Title: PPP1R9B (Protein phosphatase 1 regulatory subunit 9B) in Sus scrofa

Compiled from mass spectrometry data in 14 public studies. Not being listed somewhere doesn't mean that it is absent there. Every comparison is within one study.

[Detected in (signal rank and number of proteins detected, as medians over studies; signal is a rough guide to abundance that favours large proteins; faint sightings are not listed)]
endometrium	no. 1600 of 5100 (1 study)
caudate nucleus	no. 1700 of 5100 (1 study)
lung	no. 1300 of 2800 (2 studies, 560 to 2000)
granulosa cells	no. 1500 of 3100 (1 study)
lung	no. 2200 of 6100 (1 study)
cerebral cortex	no. 2000 of 4600 (1 study)
peripheral blood mononuclear cells	no. 1700 of 2800 (1 study)
anterior pituitary cells	no. 2700 of 6400 (1 study)
proximal colon	no. 2000 of 3500 (1 study)
pancreatic ductal organoids	no. 3100 of 8300 (1 study)
airway leukocytes	no. 1700 of 2400 (1 study)
left atrium	no. 3300 of 5200 (1 study)
right atrium	no. 3400 of 5200 (1 study)
longissimus dorsi muscle	no. 3400 of 5100 (1 study)
pancreas	no. 4300 of 6900 (1 study)

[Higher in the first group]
6 months vs 0 months old, large-body Lijiang pigs, in longissimus dorsi muscle of large-body Lijiang pigs: 1.7× (n=3)